**Oryza sativa Os07g0490400 (peptidylprolyl isomerase)**

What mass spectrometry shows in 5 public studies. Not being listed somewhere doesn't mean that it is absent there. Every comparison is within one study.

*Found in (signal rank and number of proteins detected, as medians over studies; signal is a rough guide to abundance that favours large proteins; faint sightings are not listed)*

- leaf: rank 2200 of 7700 (4 studies, 1200 to 4400)
- shoot (Oryza sativa with Rhizoctonia solani): rank 2600 of 4300 (1 study)
- shoot: rank 2700 of 4300 (1 study)